Salmo salar Serine/arginine-rich splicing factor 3-like (SFRS3)

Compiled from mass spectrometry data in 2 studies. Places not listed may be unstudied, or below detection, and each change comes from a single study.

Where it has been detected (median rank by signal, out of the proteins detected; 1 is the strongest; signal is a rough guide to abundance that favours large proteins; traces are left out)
pituitary gland; rank 98 of 9400 (1 study)
cerebellum; rank 140 of 9300 (1 study)
telencephalon; rank 310 of 9700 (1 study)
optic tectum; rank 370 of 9400 (1 study)
medulla oblongata; rank 640 of 9100 (1 study)
skin mucus; rank 400 of 860 (1 study)